# Caenorhabditis elegans Y54F10BM.2 Eukaryotic translation initiation factor 5B

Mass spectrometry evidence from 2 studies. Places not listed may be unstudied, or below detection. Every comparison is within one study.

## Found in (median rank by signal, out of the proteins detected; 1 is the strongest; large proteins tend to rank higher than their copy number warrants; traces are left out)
• L4 larva [no. 980 of 6000 (1 study)]
• whole body [no. 1700 of 5800 (2 studies, 1200 to 2200)]

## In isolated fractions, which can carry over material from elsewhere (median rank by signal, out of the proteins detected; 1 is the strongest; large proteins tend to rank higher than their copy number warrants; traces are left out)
• L4 larva, mitochondria [no. 1300 of 5900 (1 study)]